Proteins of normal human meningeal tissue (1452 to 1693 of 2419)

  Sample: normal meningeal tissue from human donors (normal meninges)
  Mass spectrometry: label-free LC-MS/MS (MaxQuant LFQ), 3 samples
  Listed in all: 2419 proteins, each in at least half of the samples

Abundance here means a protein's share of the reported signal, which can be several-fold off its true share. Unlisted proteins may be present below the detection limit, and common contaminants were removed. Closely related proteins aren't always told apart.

| Gene name | Protein name | Abundance (ppm) | Detected in |
| --- | --- | --- | --- |
| EEF1B2 | Elongation factor 1-beta | 22 | 3/3 |
| B4E0R1 | Integrin beta | 22 | 3/3 |
| CAPG | Macrophage-capping protein | 22 | 3/3 |
| PSMD6 | 26S proteasome non-ATPase regulatory subunit 6 | 22 | 3/3 |
| RAD50 | DNA repair protein RAD50 | 22 | 3/3 |
| CPT2 | Carnitine O-palmitoyltransferase 2, mitochondrial | 22 | 3/3 |
| AGAP3 | Arf-GAP with GTPase, ANK repeat and PH domain-containing protein 3 | 22 | 2/3 |
| PPP3CB | Serine/threonine-protein phosphatase 2B catalytic subunit beta isoform | 22 | 3/3 |
| MPO | Myeloperoxidase | 22 | 2/3 |
| TXNDC17 | Thioredoxin domain-containing protein 17 | 21 | 2/3 |
| ERO1A | ERO1-like protein alpha | 21 | 2/3 |
| PIP4K2B | Phosphatidylinositol 5-phosphate 4-kinase type-2 beta | 21 | 2/3 |
| NID2 | Nidogen-2 | 21 | 2/3 |
| DDX17 | Probable ATP-dependent RNA helicase DDX17 | 21 | 3/3 |
| PRAF2 | PRA1 family protein 2 | 21 | 3/3 |
| CPE | Carboxypeptidase E | 21 | 3/3 |
| EFEMP1 | EGF-containing fibulin-like extracellular matrix protein 1 | 21 | 3/3 |
| GOLPH3 | Golgi phosphoprotein 3 | 21 | 2/3 |
| SERPINH1 | Serpin H1 | 21 | 3/3 |
| UBE2M | NEDD8-conjugating enzyme Ubc12 | 21 | 2/3 |
| ALPL | Alkaline phosphatase, tissue-nonspecific isozyme | 21 | 3/3 |
| CLTA | Clathrin light chain A | 21 | 3/3 |
| LOC401309 | Heat shock cognate 71 kDa protein | 21 | 2/3 |
| SNRPD2 | Small nuclear ribonucleoprotein Sm D2 | 21 | 3/3 |
| ELANE | Neutrophil elastase | 21 | 2/3 |
| ENG | Endoglin | 21 | 3/3 |
| MCTS1 | Malignant T-cell-amplified sequence 1 | 21 | 3/3 |
| GPX3 | Glutathione peroxidase 3 | 21 | 3/3 |
| COPS7A | COP9 signalosome complex subunit 7a | 21 | 3/3 |
| RPL14 | Large ribosomal subunit protein eL14 | 21 | 2/3 |
| FKBP1A | Peptidyl-prolyl cis-trans isomerase FKBP1A | 21 | 3/3 |
| PCNP | PEST proteolytic signal-containing nuclear protein | 21 | 2/3 |
| ANO10 | Anoctamin-10 | 21 | 3/3 |
| PSMD11 | 26S proteasome non-ATPase regulatory subunit 11 | 21 | 3/3 |
| PAFAH1B3 | Platelet-activating factor acetylhydrolase IB subunit alpha1 | 21 | 3/3 |
| A0A125QYY9 | IBM-B2 heavy chain variable region | 20 | 3/3 |
| PSMD14 | 26S proteasome non-ATPase regulatory subunit 14 | 20 | 2/3 |
| EIF4H | Eukaryotic translation initiation factor 4H | 20 | 3/3 |
| NIBAN2 | Protein Niban 2 | 20 | 2/3 |
| EIF3G | Eukaryotic translation initiation factor 3 subunit G | 20 | 3/3 |
| AKR1D1 | Aldo-keto reductase family 1 member D1 | 20 | 3/3 |
| RAD23A | UV excision repair protein RAD23 homolog A | 20 | 2/3 |
| COX1 | Cytochrome c oxidase subunit 1 | 20 | 2/3 |
| TMEM245 | Transmembrane protein 245 | 20 | 3/3 |
| SLC2A3/SLC2A14 | Solute carrier family 2, facilitated glucose transporter member 3 | 20 | 3/3 |
| NIT1 | Deaminated glutathione amidase | 20 | 3/3 |
| LRRC57 | Leucine-rich repeat-containing protein 57 | 20 | 3/3 |
| AFM | Afamin | 20 | 3/3 |
| XPNPEP1 | Xaa-Pro aminopeptidase 1 | 20 | 3/3 |
| ELOC | Elongin-C | 20 | 3/3 |
| PRKG1 | cGMP-dependent protein kinase 1 | 20 | 2/3 |
| HSD17B8 | (3R)-3-hydroxyacyl-CoA dehydrogenase | 20 | 2/3 |
| LMBRD2 | G-protein coupled receptor-associated protein LMBRD2 | 20 | 2/3 |
| SPCS2 | Signal peptidase complex subunit 2 | 20 | 2/3 |
| HEPACAM | Hepatic and glial cell adhesion molecule | 20 | 3/3 |
| CLTB | Clathrin light chain | 20 | 3/3 |
| DPM1 | Dolichol-phosphate mannosyltransferase subunit 1 | 20 | 3/3 |
| GFUS | GDP-L-fucose synthase | 20 | 3/3 |
| RPL35A | Large ribosomal subunit protein eL33 | 20 | 2/3 |
| PEPD | Xaa-Pro dipeptidase | 20 | 2/3 |
| C8G | Complement component C8 gamma chain | 20 | 2/3 |
| COPS3 | COP9 signalosome complex subunit 3 | 20 | 3/3 |
| CTSH | Pro-cathepsin H | 19 | 2/3 |
| DYNLL2 | Dynein light chain 2, cytoplasmic | 19 | 3/3 |
| NCS1 | Neuronal calcium sensor 1 | 19 | 2/3 |
| HUWE1 | E3 ubiquitin-protein ligase HUWE1 | 19 | 3/3 |
| DBNL | Drebrin-like protein | 19 | 3/3 |
| LAMB1 | Laminin subunit beta-1 | 19 | 3/3 |
| CNPY2 | Protein canopy homolog 2 | 19 | 3/3 |
| STX7 | Syntaxin-7 | 19 | 3/3 |
| ABCA8 | ABC-type organic anion transporter ABCA8 | 19 | 3/3 |
| S100A11 | Protein S100-A11 | 19 | 2/3 |
| GNAZ | Guanine nucleotide-binding protein G(z) subunit alpha | 19 | 3/3 |
| ISOC1 | Isochorismatase domain-containing protein 1 | 19 | 2/3 |
| HAPLN1 | Hyaluronan and proteoglycan link protein 1 | 19 | 2/3 |
| FAH | Fumarylacetoacetase | 19 | 3/3 |
| NUMA1 | Nuclear mitotic apparatus protein 1 | 19 | 3/3 |
| SERPINF2 | Alpha-2-antiplasmin | 19 | 2/3 |
| NAMPT | Nicotinamide phosphoribosyltransferase | 19 | 3/3 |
| HBA2 | Hemoglobin alpha 2 | 19 | 2/3 |
| SNX1 | Sorting nexin-1 | 19 | 3/3 |
| SYCP1 | Synaptonemal complex protein 1 | 19 | 3/3 |
| DKFZp686G11190 | Uncharacterized protein DKFZp686G11190 | 19 | 2/3 |
| ND1 | NADH-ubiquinone oxidoreductase chain 1 | 19 | 3/3 |
| SYN3 | Synapsin-3 | 18 | 2/3 |
| TMOD2 | Tropomodulin-2 | 18 | 2/3 |
| LYPLA1 | Acyl-protein thioesterase 1 | 18 | 3/3 |
| EPS15L1 | Epidermal growth factor receptor substrate 15-like 1 | 18 | 3/3 |
| CRKL | Crk-like protein | 18 | 3/3 |
| GAP43 | Neuromodulin | 18 | 3/3 |
| ZYX | Zyxin | 18 | 2/3 |
| SUCLG2 | Succinate--CoA ligase [GDP-forming] subunit beta, mitochondrial | 18 | 3/3 |
| CUL4B | Cullin-4B | 18 | 3/3 |
| PLTP | Phospholipid transfer protein | 18 | 2/3 |
| CAB39 | Calcium-binding protein 39 | 18 | 3/3 |
| NDUFB5 | NADH dehydrogenase [ubiquinone] 1 beta subcomplex subunit 5, mitochondrial | 18 | 2/3 |
| CD200 | OX-2 membrane glycoprotein | 18 | 2/3 |
| HMGB2 | High mobility group protein B2 | 18 | 3/3 |
| CORO2B | Coronin-2B | 18 | 3/3 |
| MRAS | Ras-related protein M-Ras | 18 | 3/3 |
| PTBP1 | Polypyrimidine tract-binding protein 1 | 18 | 2/3 |
| PTK2B | Protein-tyrosine kinase 2-beta | 18 | 2/3 |
| ANO6 | Anoctamin-6 | 18 | 2/3 |
| SGIP1 | SH3-containing GRB2-like protein 3-interacting protein 1 | 18 | 2/3 |
| HGS | Hepatocyte growth factor-regulated tyrosine kinase substrate | 18 | 3/3 |
| GNB5 | Guanine nucleotide-binding protein subunit beta-5 | 18 | 3/3 |
| THOP1 | Thimet oligopeptidase | 18 | 3/3 |
| EHHADH | Peroxisomal bifunctional enzyme | 18 | 2/3 |
| SCAMP1 | Secretory carrier-associated membrane protein 1 | 17 | 3/3 |
| HNMT | Histamine N-methyltransferase | 17 | 2/3 |
| APPL1 | DCC-interacting protein 13-alpha | 17 | 3/3 |
| DYNC1I1 | Cytoplasmic dynein 1 intermediate chain 1 | 17 | 3/3 |
| S100A10 | Protein S100-A10 | 17 | 2/3 |
| MACROH2A2 | Core histone macro-H2A.2 | 17 | 3/3 |
| RPIA | Ribose-5-phosphate isomerase | 17 | 2/3 |
| GABBR2 | Gamma-aminobutyric acid type B receptor subunit 2 | 17 | 3/3 |
| ACSS1 | Acetyl-coenzyme A synthetase 2-like, mitochondrial | 17 | 3/3 |
| A0A0X9UWL5 | GCT-A5 light chain variable region | 17 | 2/3 |
| LDB3 | LIM domain-binding protein 3 | 17 | 2/3 |
| AIF1L | Allograft inflammatory factor 1-like | 17 | 2/3 |
| STAB1 | Stabilin-1 | 17 | 3/3 |
| SEC24C | Protein transport protein Sec24C | 17 | 3/3 |
| ENDOD1 | Endonuclease domain-containing 1 protein | 17 | 3/3 |
| GLIPR2 | Golgi-associated plant pathogenesis-related protein 1 | 17 | 3/3 |
| ITGAM | Integrin alpha-M | 17 | 3/3 |
| YWHAB | 14-3-3 protein beta/alpha | 16 | 3/3 |
| NDUFB8 | NADH dehydrogenase [ubiquinone] 1 beta subcomplex subunit 8, mitochondrial | 16 | 2/3 |
| NEO1 | Neogenin | 16 | 3/3 |
| DERA | Deoxyribose-phosphate aldolase | 16 | 2/3 |
| MTX2 | Metaxin-2 | 16 | 2/3 |
| P0DOX7 | Immunoglobulin kappa light chain | 16 | 3/3 |
| OSBP | Oxysterol-binding protein 1 | 16 | 3/3 |
| OAT | Ornithine aminotransferase, mitochondrial | 16 | 3/3 |
| PSMD7 | 26S proteasome non-ATPase regulatory subunit 7 | 16 | 3/3 |
| TRIM2 | Tripartite motif-containing protein 2 | 16 | 2/3 |
| HEXB | Beta-hexosaminidase subunit beta | 16 | 2/3 |
| MOB1A/MOB1B | MOB kinase activator 1A | 16 | 3/3 |
| VAPA | Vesicle-associated membrane protein-associated protein A | 16 | 3/3 |
| RPL36 | Large ribosomal subunit protein eL36 | 16 | 3/3 |
| DLG2 | Disks large homolog 2 | 16 | 2/3 |
| PSMD12 | 26S proteasome non-ATPase regulatory subunit 12 | 16 | 2/3 |
| TM9SF2 | Transmembrane 9 superfamily member 2 | 16 | 3/3 |
| EPDR1 | Mammalian ependymin-related protein 1 | 16 | 3/3 |
| GPS1 | COP9 signalosome complex subunit 1 | 16 | 3/3 |
| LRPAP1 | Alpha-2-macroglobulin receptor-associated protein | 16 | 3/3 |
| HAPLN2 | Hyaluronan and proteoglycan link protein 2 | 16 | 2/3 |
| DYNC1LI2 | Cytoplasmic dynein 1 light intermediate chain 2 | 16 | 3/3 |
| ISCU | Iron-sulfur cluster assembly enzyme ISCU | 15 | 2/3 |
| SLC7A14 | Solute carrier family 7 member 14 | 15 | 2/3 |
| STAB2 | Stabilin-2 | 15 | 2/3 |
| Q53FE8 | cDNA FLJ36526 fis, clone TRACH2003347, highly similar to NSFL1 cofactor p47 | 15 | 3/3 |
| EIF2S2 | Eukaryotic translation initiation factor 2 subunit 2 | 15 | 2/3 |
| LMNB1 | Lamin-B1 | 15 | 3/3 |
| NUDC | Nuclear migration protein nudC | 15 | 3/3 |
| MLEC | Malectin | 15 | 3/3 |
| ETF1 | Eukaryotic peptide chain release factor subunit 1 | 15 | 3/3 |
| SYNPO | Synaptopodin | 15 | 3/3 |
| S100A8 | Protein S100-A8 | 15 | 3/3 |
| COX7A2L | Cytochrome c oxidase subunit 7A2-like, mitochondrial | 15 | 2/3 |
| RARS2 | Probable arginine--tRNA ligase, mitochondrial | 15 | 2/3 |
| SF3A1 | Splicing factor 3A subunit 1 | 15 | 2/3 |
| RPL13A | Large ribosomal subunit protein uL13 | 15 | 3/3 |
| PRODH | Proline dehydrogenase 1, mitochondrial | 15 | 2/3 |
| RPL35 | Large ribosomal subunit protein uL29 | 15 | 3/3 |
| PON1 | Serum paraoxonase/arylesterase 1 | 15 | 2/3 |
| ATP2B3 | Plasma membrane calcium-transporting ATPase 3 | 15 | 3/3 |
| DPY19L1 | Protein C-mannosyl-transferase DPY19L1 | 15 | 3/3 |
| MBNL1 | Muscleblind-like protein 1 | 15 | 2/3 |
| RPL19 | Large ribosomal subunit protein eL19 | 15 | 2/3 |
| LNPEP | Leucyl-cystinyl aminopeptidase | 15 | 2/3 |
| PTMA | Prothymosin alpha | 15 | 3/3 |
| HPR | Haptoglobin-related protein | 15 | 2/3 |
| ADAMTSL3 | ADAMTS-like protein 3 | 15 | 3/3 |
| CUTA | Protein CutA | 15 | 3/3 |
| TRAPPC3 | Trafficking protein particle complex subunit 3 | 15 | 2/3 |
| HARS1 | Histidine--tRNA ligase, cytoplasmic | 14 | 3/3 |
| MANF | Mesencephalic astrocyte-derived neurotrophic factor | 14 | 3/3 |
| ACTR3B | Actin-related protein 3B | 14 | 2/3 |
| TASOR2 | Protein TASOR 2 | 14 | 2/3 |
| EIF3C/EIF3CL | Eukaryotic translation initiation factor 3 subunit C | 14 | 3/3 |
| SAMM50 | Sorting and assembly machinery component 50 homolog | 14 | 3/3 |
| ALDH1A2 | Retinal dehydrogenase 2 | 14 | 2/3 |
| SERPINA6 | Corticosteroid-binding globulin | 14 | 2/3 |
| CMAS | N-acylneuraminate cytidylyltransferase | 14 | 2/3 |
| CADM1 | Cell adhesion molecule 1 | 14 | 3/3 |
| DDI2 | Protein DDI1 homolog 2 | 14 | 2/3 |
| STOML2 | Stomatin-like protein 2, mitochondrial | 14 | 3/3 |
| PDHX | Pyruvate dehydrogenase protein X component, mitochondrial | 14 | 2/3 |
| KARS1 | Lysine--tRNA ligase | 14 | 2/3 |
| NPTX1 | Neuronal pentraxin-1 | 14 | 2/3 |
| MPC2 | Mitochondrial pyruvate carrier 2 | 14 | 3/3 |
| SNX12 | Sorting nexin-12 | 14 | 3/3 |
| CBX3 | Chromobox protein homolog 3 | 14 | 3/3 |
| RAB12 | Ras-related protein Rab-12 | 14 | 3/3 |
| INPP5A | Inositol polyphosphate-5-phosphatase A | 14 | 3/3 |
| PALM | Paralemmin-1 | 14 | 3/3 |
| PLCG1 | 1-phosphatidylinositol 4,5-bisphosphate phosphodiesterase gamma-1 | 13 | 3/3 |
| HTRA1 | Serine protease HTRA1 | 13 | 3/3 |
| F3 | Tissue factor | 13 | 3/3 |
| AIMP1 | Aminoacyl tRNA synthase complex-interacting multifunctional protein 1 | 13 | 3/3 |
| MCCC2 | Methylcrotonoyl-CoA carboxylase beta chain, mitochondrial | 13 | 3/3 |
| NTN1/NTN3 | Netrin-1 | 13 | 2/3 |
| PALS2 | Protein PALS2 | 13 | 3/3 |
| RBMX | RNA-binding motif protein, X chromosome | 13 | 3/3 |
| EML4 | Echinoderm microtubule-associated protein-like 4 | 13 | 3/3 |
| FUNDC2 | FUN14 domain-containing protein 2 | 13 | 3/3 |
| NPNT | Nephronectin | 13 | 2/3 |
| RARS1 | Arginine--tRNA ligase, cytoplasmic | 13 | 3/3 |
| AP1M1 | AP-1 complex subunit mu-1 | 13 | 3/3 |
| GPC6 | Glypican-6 | 13 | 2/3 |
| KYAT3 | Kynurenine--oxoglutarate transaminase 3 | 13 | 2/3 |
| SF3B1 | Splicing factor 3B subunit 1 | 13 | 3/3 |
| DCTN6 | Dynactin subunit 6 | 13 | 3/3 |
| ACADSB | Short/branched chain specific acyl-CoA dehydrogenase, mitochondrial | 13 | 2/3 |
| NECAB2 | N-terminal EF-hand calcium-binding protein 2 | 13 | 3/3 |
| SLC7A11 | Cystine/glutamate transporter | 13 | 3/3 |
| ANP32B | Acidic leucine-rich nuclear phosphoprotein 32 family member B | 13 | 2/3 |
| MESD | LRP chaperone MESD | 13 | 3/3 |
| PSMF1 | Proteasome inhibitor PI31 subunit | 13 | 3/3 |
| SLC16A1 | Monocarboxylate transporter 1 | 13 | 3/3 |
| NDUFS4 | NADH dehydrogenase [ubiquinone] iron-sulfur protein 4, mitochondrial | 13 | 2/3 |
| DCUN1D1 | DCN1-like protein 1 | 13 | 3/3 |
| DNAJB1 | DnaJ homolog subfamily B member 1 | 13 | 2/3 |
| NHERF1 | Na(+)/H(+) exchange regulatory cofactor NHE-RF1 | 13 | 3/3 |
| UROD | Uroporphyrinogen decarboxylase | 13 | 2/3 |
| LIN7C | Protein lin-7 homolog C | 13 | 2/3 |
| IST1 | IST1 homolog | 13 | 2/3 |
| SRM | Spermidine synthase | 12 | 3/3 |
| IARS1 | Isoleucine--tRNA ligase, cytoplasmic | 12 | 3/3 |
| ACAD8 | Isobutyryl-CoA dehydrogenase, mitochondrial | 12 | 2/3 |
| CIRBP | Cold-inducible RNA-binding protein | 12 | 2/3 |
| KCNAB2 | Voltage-gated potassium channel subunit beta-2 | 12 | 2/3 |
| DGLUCY | D-glutamate cyclase, mitochondrial | 12 | 3/3 |
| PSMC5 | 26S proteasome regulatory subunit 8 | 12 | 3/3 |
| COCH | Cochlin | 12 | 2/3 |
| VBP1 | Prefoldin subunit 3 | 12 | 3/3 |
| TFRC | Transferrin receptor protein 1 | 12 | 3/3 |
| STAT3 | Signal transducer and activator of transcription 3 | 12 | 3/3 |
| KHDRBS1 | KH domain-containing, RNA-binding, signal transduction-associated protein 1 | 12 | 2/3 |
| DIP2B | Disco-interacting protein 2 homolog B | 12 | 2/3 |
| PGAM5 | Serine/threonine-protein phosphatase PGAM5, mitochondrial | 12 | 2/3 |
| RBBP4 | Histone-binding protein RBBP4 | 12 | 3/3 |